**scn4ab – Sodium channel protein type 4 subunit alpha B in Danio rerio**

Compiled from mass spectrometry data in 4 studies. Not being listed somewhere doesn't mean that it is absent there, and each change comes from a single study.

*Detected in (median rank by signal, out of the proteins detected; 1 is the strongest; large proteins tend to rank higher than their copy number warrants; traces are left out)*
• gastrointestinal tract	no. 490 of 1700 (1 study)
• atrium	no. 1700 of 5300 (1 study)
• larval trunk	no. 3700 of 6800 (1 study)
• ventricle	no. 3200 of 5000 (1 study)

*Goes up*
• zebrafish PAC2 embryonic cell line cultured cells | day 28 (late stationary phase) vs day 4 (early exponential phase) | quantified only in day 28 (n=3)